Pseudomonas aeruginosa fgtA (Flagellar glycosyl transferase, FgtA)

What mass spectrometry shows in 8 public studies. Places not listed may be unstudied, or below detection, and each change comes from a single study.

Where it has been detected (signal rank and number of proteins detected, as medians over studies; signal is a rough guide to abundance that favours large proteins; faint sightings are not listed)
  cultured cells (Pseudomonas aeruginosa with Pseudomonas phage phiKZ); rank 1200 of 3000 (2 studies, 850 to 1500)
  cultured cells; rank 1400 of 3300 (7 studies, 380 to 2000)

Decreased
  Pseudomonas aeruginosa clinical isolate LESB58 grown in cation-adjusted Mueller-Hinton broth | hydrogen peroxide (2 h) vs untreated 2 h control | 1.5-fold (n=4)